== Xenopus tropicalis vat1 (Vesicle amine transport 1) ==

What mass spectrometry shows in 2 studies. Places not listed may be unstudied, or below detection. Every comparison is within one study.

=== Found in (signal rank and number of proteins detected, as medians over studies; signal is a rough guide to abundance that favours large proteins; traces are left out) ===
• back skin — no. 180 of 2100 (1 study)
• embryo — no. 170 of 1900 (1 study)
• toe tip — no. 280 of 2300 (1 study)
• toe tip with claw — no. 560 of 2100 (1 study)

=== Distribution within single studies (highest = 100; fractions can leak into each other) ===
• back skin 100, toe tip 47, toe tip with claw 21

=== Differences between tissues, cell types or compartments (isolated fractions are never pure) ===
• clawless outer toe tips vs back skin [Xenopus tropicalis]: 1.9x lower (n=3)
• clawed inner toe tips vs back skin [Xenopus tropicalis]: 4.6x lower (n=3)